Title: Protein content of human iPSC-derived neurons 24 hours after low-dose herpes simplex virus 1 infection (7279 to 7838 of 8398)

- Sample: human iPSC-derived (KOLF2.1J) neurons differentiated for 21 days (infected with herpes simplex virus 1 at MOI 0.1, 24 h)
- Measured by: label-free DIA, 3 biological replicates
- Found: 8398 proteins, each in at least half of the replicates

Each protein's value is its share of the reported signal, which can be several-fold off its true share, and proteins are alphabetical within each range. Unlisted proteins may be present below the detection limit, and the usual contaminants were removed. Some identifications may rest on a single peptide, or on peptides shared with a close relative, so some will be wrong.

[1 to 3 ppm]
Gene	Organism
ABCA7	Homo sapiens
ABCC10	Homo sapiens
ACAD11	Homo sapiens
ACP6	Homo sapiens
ACSS3	Homo sapiens
ADA2	Homo sapiens
ADGRA3	Homo sapiens
ADPRM	Homo sapiens
AGBL5	Homo sapiens
AKAP11	Homo sapiens
ALG13	Homo sapiens
ALKBH1	Homo sapiens
ALKBH2	Homo sapiens
ALKBH8	Homo sapiens
AMER3	Homo sapiens
AMOTL1	Homo sapiens
AMOTL2	Homo sapiens
AMZ2	Homo sapiens
ANAPC11	Homo sapiens
ANKH	Homo sapiens
ANKRD11	Homo sapiens
ANKRD13C	Homo sapiens
ANKRD34A	Homo sapiens
AP1G2	Homo sapiens
AP5S1	Homo sapiens
APBB3	Homo sapiens
APPBP2	Homo sapiens
ARHGAP10	Homo sapiens
ARHGAP4	Homo sapiens
ARHGEF9	Homo sapiens
ARMCX4	Homo sapiens
ARNT2	Homo sapiens
ARSD	Homo sapiens
ASAP3	Homo sapiens
ASDURF	Homo sapiens
ATAD2	Homo sapiens
ATG4A	Homo sapiens
ATG4C	Homo sapiens
ATP13A3	Homo sapiens
ATP1A2	Homo sapiens
ATP2A3	Homo sapiens
ATXN1L	Homo sapiens
ATXN7L2	Homo sapiens
AURKC/AURKB	Homo sapiens
AZI2	Homo sapiens
B4GALT1	Homo sapiens
B4GALT3	Homo sapiens
BAIAP3	Homo sapiens
BANP	Homo sapiens
BBS9	Homo sapiens
BCAN	Homo sapiens
BCDIN3D	Homo sapiens
BCL2	Homo sapiens
BEND5	Homo sapiens
BLOC1S6	Homo sapiens
BORCS6	Homo sapiens
BRD2	Homo sapiens
BRF1	Homo sapiens
BRI3	Homo sapiens
BRINP2	Homo sapiens
BRWD1	Homo sapiens
BUB1	Homo sapiens
C19orf47	Homo sapiens
C1orf50	Homo sapiens
C1QL1	Homo sapiens
C6orf120	Homo sapiens
C9orf78	Homo sapiens
CACUL1	Homo sapiens
CCDC28B	Homo sapiens
CCDC90B	Homo sapiens
CCNB1	Homo sapiens
CD99L2	Homo sapiens
CDAN1	Homo sapiens
CDK18	Homo sapiens
CDYL	Homo sapiens
CELF6	Homo sapiens
CEMIP	Homo sapiens
CENPA	Homo sapiens
CENPF	Homo sapiens
CEP131	Homo sapiens
CEP250	Homo sapiens
CERS5	Homo sapiens
CFAP97	Homo sapiens
CHCHD2P9/CHCHD2	Homo sapiens
CHGB	Homo sapiens
CHRM2	Homo sapiens
CHRNA5	Homo sapiens
CIBAR1	Homo sapiens
CIC	Homo sapiens
CLEC3B	Homo sapiens
CLK4	Homo sapiens
CMTR2	Homo sapiens
CNST	Homo sapiens
COX16	Homo sapiens
CPNE9	Homo sapiens
CRCP	Homo sapiens
CRIM1	Homo sapiens
CRLS1	Homo sapiens
CRY2	Homo sapiens
CRYBG3	Homo sapiens
CST3	Homo sapiens
CTC1	Homo sapiens
CUEDC2	Homo sapiens
CWF19L2	Homo sapiens
CYP27C1	Homo sapiens
CYP46A1	Homo sapiens
CYP4V2	Homo sapiens
DACH2	Homo sapiens
DALRD3	Homo sapiens
DCAF10	Homo sapiens
DENND3	Homo sapiens
DGKI	Homo sapiens
DHDDS	Homo sapiens
DIPK1A	Homo sapiens
DMAC2	Homo sapiens
DNAAF2	Homo sapiens
DNAH5/DNAH8	Homo sapiens
DNAJA4	Homo sapiens
DNAJB7	Homo sapiens
DNAJC14	Homo sapiens
DNAJC27	Homo sapiens
DNAL1	Homo sapiens
DOCK9	Homo sapiens
DOK4	Homo sapiens
DOK6	Homo sapiens
DSP	Homo sapiens
DTWD2	Homo sapiens
DUSP10	Homo sapiens
DUSP19	Homo sapiens
DUSP2/DUSP4	Homo sapiens
DUSP8	Homo sapiens
DYNC2LI1	Homo sapiens
DYNLT2B	Homo sapiens
DYRK2	Homo sapiens
E2F4	Homo sapiens
E2F6	Homo sapiens
E4F1	Homo sapiens
EFR3A	Homo sapiens
ELMOD1	Homo sapiens
ELOVL1	Homo sapiens
ENTPD5	Homo sapiens
EOLA2/EOLA1	Homo sapiens
ERCC6L	Homo sapiens
ERI1	Homo sapiens
ETNK2	Homo sapiens
ETV6	Homo sapiens
EVI5	Homo sapiens
FABP7	Homo sapiens
FAM110A	Homo sapiens
FAM13B	Homo sapiens
FAM185A	Homo sapiens
FAM241A	Homo sapiens
FAM241B	Homo sapiens
FAM53C	Homo sapiens
FANCA	Homo sapiens
FARP2	Homo sapiens
FBLIM1	Homo sapiens
FBXO31	Homo sapiens
FBXW5	Homo sapiens
FGFR1/FGFR3/FGFR4/…	Homo sapiens
FGGY	Homo sapiens
FHIP2B	Homo sapiens
FOXO3	Homo sapiens
FOXP1	Homo sapiens
FRMPD1	Homo sapiens
FXN	Homo sapiens
GAB1	Homo sapiens
GALNT18	Homo sapiens
GAS7	Homo sapiens
GFRA2	Homo sapiens
GGT1/GGT3P	Homo sapiens
GNA14	Homo sapiens
GNPTAB	Homo sapiens
GOLPH3L	Homo sapiens
GORAB	Homo sapiens
GPATCH11	Homo sapiens
GPATCH2	Homo sapiens
GPATCH3	Homo sapiens
GPATCH4	Homo sapiens
GPC4	Homo sapiens
GPRC5C	Homo sapiens
GRM4	Homo sapiens
GRM7	Homo sapiens
GTF2IRD1	Homo sapiens
H2AX	Homo sapiens
HAUS5	Homo sapiens
HAUS6	Homo sapiens
HAUS7	Homo sapiens
HCFC2	Homo sapiens
HCN1	Homo sapiens
HEATR5A	Homo sapiens
HELQ	Homo sapiens
HIRIP3	Homo sapiens
HLA-C	Homo sapiens
HMOX1	Homo sapiens
HPS5	Homo sapiens
HS6ST2	Homo sapiens
HSD11B2	Homo sapiens
HTATIP2	Homo sapiens
IBTK	Homo sapiens
IFI16	Homo sapiens
IFT22	Homo sapiens
IFT46	Homo sapiens
IFT57	Homo sapiens
ING3	Homo sapiens
INTS12	Homo sapiens
IQGAP3	Homo sapiens
IRF2BP2	Homo sapiens
ITGA4	Homo sapiens
JAKMIP3	Homo sapiens
JARID2	Homo sapiens
JMJD1C	Homo sapiens
JPH3	Homo sapiens
JRK	Homo sapiens
KAT14	Homo sapiens
KATNBL1	Homo sapiens
KCND1	Homo sapiens
KCNH7	Homo sapiens
KCNIP1	Homo sapiens
KCNK3	Homo sapiens
KCNQ3	Homo sapiens
KCNT2	Homo sapiens
KCTD17	Homo sapiens
KCTD3	Homo sapiens
KIAA1549L	Homo sapiens
KIF3C	Homo sapiens
KIF7	Homo sapiens
KIFC3	Homo sapiens
KLF13	Homo sapiens
KLHL20	Homo sapiens
KLHL35	Homo sapiens
KLHL36	Homo sapiens
KLHL7	Homo sapiens
KMT2C	Homo sapiens
KNOP1	Homo sapiens
KXD1	Homo sapiens
LAPTM4A	Homo sapiens
LATS1	Homo sapiens
LENG1	Homo sapiens
LENG9	Homo sapiens
LIN37	Homo sapiens
LIN54	Homo sapiens
LLPH	Homo sapiens
LMCD1	Homo sapiens
LOXL1	Homo sapiens
LPIN3	Homo sapiens
LRIF1	Homo sapiens
LRIG1/LRIG3	Homo sapiens
LRP6	Homo sapiens
LRRC1	Homo sapiens
LRRC42	Homo sapiens
LRRC8B	Homo sapiens
LRRN3	Homo sapiens
LZTS3	Homo sapiens
MAN1C1	Homo sapiens
MAP3K13	Homo sapiens
MAP3K2	Homo sapiens
MARF1	Homo sapiens
MASTL	Homo sapiens
MATCAP1	Homo sapiens
MBD4	Homo sapiens
MCC	Homo sapiens
MED13	Homo sapiens
MED13L	Homo sapiens
MEF2A/MEF2D/MEF2C	Homo sapiens
MFSD9	Homo sapiens
MITD1	Homo sapiens
MKRN1	Homo sapiens
MLLT3	Homo sapiens
MOSPD3	Homo sapiens
MRNIP	Homo sapiens
MRPL30	Homo sapiens
MTCL1	Homo sapiens
MTERF1	Homo sapiens
MTG2	Homo sapiens
MYL9	Homo sapiens
MYOF	Homo sapiens
NAF1	Homo sapiens
NBEAL1	Homo sapiens
NCOA1	Homo sapiens
NCOA3	Homo sapiens
NCOA6	Homo sapiens
NDFIP1	Homo sapiens
NDST2	Homo sapiens
NEMP1	Homo sapiens
NEPRO	Homo sapiens
NEU3	Homo sapiens
NFAT5	Homo sapiens
NFKBIL1	Homo sapiens
NFRKB	Homo sapiens
NGDN	Homo sapiens
NICN1	Homo sapiens
NLK	Homo sapiens
NOL8	Homo sapiens
NPRL2	Homo sapiens
NPTXR	Homo sapiens
NR2F1/NR2F2	Homo sapiens
NSD1	Homo sapiens
NT5M	Homo sapiens
NTAQ1	Homo sapiens
NTN3	Homo sapiens
NTNG1	Homo sapiens
NUCB2	Homo sapiens
NXPH4	Homo sapiens
NXT1/NXT2	Homo sapiens
OBI1	Homo sapiens
OFD1	Homo sapiens
ORC6	Homo sapiens
OTUD7A	Homo sapiens
P3H3	Homo sapiens
P3H4	Homo sapiens
PABPC1L2A	Homo sapiens
PAXIP1	Homo sapiens
PCDHB15	Homo sapiens
PCDHB7	Homo sapiens
PCDHGB7	Homo sapiens
PDCD7	Homo sapiens
PDP2	Homo sapiens
PFKFB3	Homo sapiens
PHLPP2	Homo sapiens
PIGH	Homo sapiens
PIGM	Homo sapiens
PIGN	Homo sapiens
PIGX	Homo sapiens
PLEK	Homo sapiens
PLEKHG3	Homo sapiens
PLEKHG5	Homo sapiens
PLTP	Homo sapiens
PNISR	Homo sapiens
PNMA1	Homo sapiens
PNMA6A	Homo sapiens
POC5	Homo sapiens
POLE	Homo sapiens
POLE2	Homo sapiens
PPEF1	Homo sapiens
PPFIA4	Homo sapiens
PPIC	Homo sapiens
PPP1R13B	Homo sapiens
PPP2R3A/PPP2R3B	Homo sapiens
PPP2R3B	Homo sapiens
PPP2R3C	Homo sapiens
PRDM11	Homo sapiens
PRDM15	Homo sapiens
PRDM2	Homo sapiens
PREX2	Homo sapiens
PROM1	Homo sapiens
PROSER1	Homo sapiens
PRR14L	Homo sapiens
PRTG	Homo sapiens
PUSL1	Homo sapiens
PWWP3A	Homo sapiens
QPCT	Homo sapiens
QSER1	Homo sapiens
QSOX1	Homo sapiens
R3HDM1	Homo sapiens
RAB11FIP1	Homo sapiens
RAB26	Homo sapiens
RACGAP1	Homo sapiens
RASSF4	Homo sapiens
RBCK1	Homo sapiens
RBM23	Homo sapiens
RBX1	Homo sapiens
REEP3	Homo sapiens
REL	Homo sapiens
REPS2	Homo sapiens
REXO4	Homo sapiens
RFTN1	Homo sapiens
RFX5	Homo sapiens
RIT1	Homo sapiens
RLF	Homo sapiens
RNASEH1	Homo sapiens
RNF145	Homo sapiens
RPAP2	Homo sapiens
RPP21	Homo sapiens
RPS6KA6	Homo sapiens
RPUSD4	Homo sapiens
RRP36	Homo sapiens
RSRC1	Homo sapiens
RTKN	Homo sapiens
RTL1	Homo sapiens
RTTN	Homo sapiens
RWDD2A	Homo sapiens
RYBP	Homo sapiens
SALL3/SALL1	Homo sapiens
SALL4	Homo sapiens
SCGN	Homo sapiens
SCML4	Homo sapiens
SDF4	Homo sapiens
SEMA3F	Homo sapiens
SEMA4A	Homo sapiens
SEMA6C	Homo sapiens
SENP6	Homo sapiens
SESN1	Homo sapiens
SESN3	Homo sapiens
SETD6	Homo sapiens
SETX	Homo sapiens
SFMBT2	Homo sapiens
SFRP2	Homo sapiens
SFT2D3	Homo sapiens
SH3BP2	Homo sapiens
SH3RF3	Homo sapiens
SHARPIN	Homo sapiens
SIL1	Homo sapiens
SIMC1	Homo sapiens
SLAIN1	Homo sapiens
SLBP	Homo sapiens
SLC24A2	Homo sapiens
SLC25A35	Homo sapiens
SLC25A42	Homo sapiens
SLC26A11	Homo sapiens
SLC26A2	Homo sapiens
SLC29A4	Homo sapiens
SLC31A1	Homo sapiens
SLC35A3	Homo sapiens
SLC43A2	Homo sapiens
SLC4A10	Homo sapiens
SLC4A2	Homo sapiens
SLC7A11	Homo sapiens
SLC9A9	Homo sapiens
SLU7	Homo sapiens
SMAD5	Homo sapiens
SMYD2	Homo sapiens
SNX33	Homo sapiens
SOBP	Homo sapiens
SORL1	Homo sapiens
SOX11	Homo sapiens
SPAG5	Homo sapiens
SPATA2	Homo sapiens
SPICE1	Homo sapiens
SPIDR	Homo sapiens
SPPL3	Homo sapiens
SPRED2	Homo sapiens
SRRM3	Homo sapiens
SRXN1	Homo sapiens
SS18L1	Homo sapiens
ST3GAL2	Homo sapiens
ST6GAL1	Homo sapiens
ST8SIA4	Homo sapiens
STOX2	Homo sapiens
STRADB	Homo sapiens
STX10	Homo sapiens
STXBP4	Homo sapiens
SUPT7L	Homo sapiens
SVIP	Homo sapiens
SYNE3	Homo sapiens
SZT2	Homo sapiens
TADA1	Homo sapiens
TAF4	Homo sapiens
TAF7	Homo sapiens
TANC1	Homo sapiens
TAOK3	Homo sapiens
TBC1D12	Homo sapiens
TCF12	Homo sapiens
TCTN3	Homo sapiens
TENM1	Homo sapiens
TESK1	Homo sapiens
TET3	Homo sapiens
TFDP1/TFDP2	Homo sapiens
TFDP2	Homo sapiens
TGFB1I1	Homo sapiens
THAP9	Homo sapiens
THTPA	Homo sapiens
TIAM2	Homo sapiens
TIGD2	Homo sapiens
TIMM10B	Homo sapiens
TIMM8A	Homo sapiens
TIRAP	Homo sapiens
TLE4	Homo sapiens
TLNRD1	Homo sapiens
TMCC2	Homo sapiens
TMCC3	Homo sapiens
TMCO6	Homo sapiens
TMED3	Homo sapiens
TMEM101	Homo sapiens
TMEM145	Homo sapiens
TMEM14B/TMEM14DP	Homo sapiens
TMEM151B	Homo sapiens
TMEM168	Homo sapiens
TMEM179	Homo sapiens
TMEM248	Homo sapiens
TMEM39B	Homo sapiens
TMEM59	Homo sapiens
TMEM59L	Homo sapiens
TMF1	Homo sapiens
TMTC2	Homo sapiens
TMUB2	Homo sapiens
TNFAIP2	Homo sapiens
TNR	Homo sapiens
TNRC6B	Homo sapiens
TNRC6C	Homo sapiens
TRAF5	Homo sapiens
TRAK2	Homo sapiens
TRAM1L1	Homo sapiens
TRIM11	Homo sapiens
TRIM37	Homo sapiens
TSHZ3	Homo sapiens
TSPAN6	Homo sapiens
TSPOAP1	Homo sapiens
TTC14	Homo sapiens
TTC39A	Homo sapiens
TTK	Homo sapiens
TXNDC15	Homo sapiens
TXNIP	Homo sapiens
TYRO3	Homo sapiens
TYSND1	Homo sapiens
UBAP2	Homo sapiens
UBE2T	Homo sapiens
UBN1	Homo sapiens
UEVLD	Homo sapiens
UGGT2	Homo sapiens
UIMC1	Homo sapiens
UL3	Human herpesvirus 1
UNKL	Homo sapiens
USP38	Homo sapiens
USP42	Homo sapiens
VANGL1	Homo sapiens
VLDLR	Homo sapiens
VSTM2L	Homo sapiens
WDR24	Homo sapiens
WIPI1	Homo sapiens
WWC3	Homo sapiens
YAF2	Homo sapiens
YBX2	Homo sapiens
YJU2B	Homo sapiens
YPEL5	Homo sapiens
ZBED4	Homo sapiens
ZBTB16	Homo sapiens
ZBTB21	Homo sapiens
ZBTB34	Homo sapiens
ZBTB40	Homo sapiens
ZBTB7C	Homo sapiens
ZC3H6	Homo sapiens
ZC3H8	Homo sapiens
ZEB2	Homo sapiens
ZFAND3	Homo sapiens
ZFP62	Homo sapiens
ZFP82	Homo sapiens
ZFP90/ZNF436	Homo sapiens
ZMIZ2	Homo sapiens
ZNF131	Homo sapiens
ZNF146	Homo sapiens
ZNF277	Homo sapiens
ZNF286A/ZNF286B	Homo sapiens
ZNF330	Homo sapiens
ZNF384	Homo sapiens
ZNF451	Homo sapiens
ZNF460	Homo sapiens
ZNF516	Homo sapiens
ZNF570/ZNF571/ZNF620/…	Homo sapiens
ZNF592	Homo sapiens
ZNF608	Homo sapiens
ZNF625	Homo sapiens
ZNF771	Homo sapiens
ZNF865	Homo sapiens
ZNHIT2	Homo sapiens
ZNHIT6	Homo sapiens
ZRSR2P1/ZRSR2	Homo sapiens
ZSCAN18	Homo sapiens
ZSCAN2	Homo sapiens
ZSWIM9	Homo sapiens